LOC100527275 (Ribosomal protein L19), Glycine max

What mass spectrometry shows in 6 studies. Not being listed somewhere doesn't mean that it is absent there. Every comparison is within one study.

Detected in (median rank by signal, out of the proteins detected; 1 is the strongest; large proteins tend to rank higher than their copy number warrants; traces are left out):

alternative protein food	no. 1000 of 4300 (1 study)
tofu	no. 760 of 1300 (1 study)
root	no. 1700 of 5500 (1 study)
seed	no. 1400 of 3500 (1 study)
radicle	no. 1300 of 3100 (1 study)
leaf	no. 3400 of 7200 (1 study)

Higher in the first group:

flooding (2 days) vs non-flooded, in wild type, in roots including hypocotyl of 4-day-old soybean seedlings, cultivar Enrei: 2.2-fold (n=3)
flooding (2 days) vs non-flooded, in mutant line, in roots including hypocotyl of 4-day-old soybean seedlings, flooding-tolerant mutant line: 2.1-fold (n=3)